Transketolase (Tkt), Cricetulus griseus

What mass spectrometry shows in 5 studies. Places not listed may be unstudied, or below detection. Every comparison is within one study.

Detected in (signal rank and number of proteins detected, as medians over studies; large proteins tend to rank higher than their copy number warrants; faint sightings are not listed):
- CHO-K1 cells: no. 27 of 3700 (4 studies, 8 to 100)
- CHO-K1GS cells: no. 120 of 4700 (1 study)

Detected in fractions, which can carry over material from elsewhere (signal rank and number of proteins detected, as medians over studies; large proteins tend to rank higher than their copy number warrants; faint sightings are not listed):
- CHO cells, culture medium: no. 20 of 1400 (1 study)
- CHO-K1 cells, extracellular vesicles: no. 21 of 280 (1 study)
- CHO-K1 cells, microvesicles: no. 45 of 300 (1 study)

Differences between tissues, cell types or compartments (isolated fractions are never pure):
- small extracellular vesicles vs microvesicles, logarithmic phase [Cricetulus griseus CHO-K1 cells]: 2.7x higher (n=2)
- small extracellular vesicles vs microvesicles, late death phase [Cricetulus griseus CHO-K1 cells]: 4.5x higher (n=2)
- small extracellular vesicles vs soluble host cell protein, logarithmic phase [Cricetulus griseus CHO-K1 cells]: 5x higher (n=2)